Rattus norvegicus Rtkn, Rhotekin [Q6V7V2]

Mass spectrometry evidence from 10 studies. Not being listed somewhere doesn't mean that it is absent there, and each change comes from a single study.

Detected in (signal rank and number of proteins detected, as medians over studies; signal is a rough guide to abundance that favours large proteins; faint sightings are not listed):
  oligodendrocyte precursor cells  #1500 of 3400 (1 study)
  spinal cord  #2100 of 6200 (3 studies, 1200 to 3100)
  trigeminal ganglion  #2100 of 4800 (1 study)
  INS-1E cells  #3000 of 10000 (1 study)
  lateral septum  #2400 of 3800 (1 study)
  frontal cortex  #2800 of 4800 (1 study)

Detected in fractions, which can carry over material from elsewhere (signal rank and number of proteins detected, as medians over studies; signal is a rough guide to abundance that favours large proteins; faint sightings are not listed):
  INS-1E cells, cytoplasm  #1900 of 6800 (1 study)

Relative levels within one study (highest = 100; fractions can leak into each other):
  fractions of INS-1E cells: cytoplasm 100, whole 56, nucleus 15, membranes 11

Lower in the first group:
  angiotumoroids of primary rat breast tumor cells co-cultured with adipose-derived microvascular fragments in low-attachment culture vs spheroids of primary rat breast tumor cells grown in low-attachment culture | angiotumoroid (tumor cells plus microvascular fragments) vs tumor cell spheroid | quantified only in Tumor spheroid (n=4)
  rat INS-1E insulinoma cells | thapsigargin 200 nM (24 h) vs untreated | 1.5× (n=2)

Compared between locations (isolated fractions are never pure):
  Rattus norvegicus INS-1E cells | membrane fraction vs total lysate | 6× lower (n=3)
  Rattus norvegicus INS-1E cells | nucleus vs total lysate | 3.8× lower (n=3)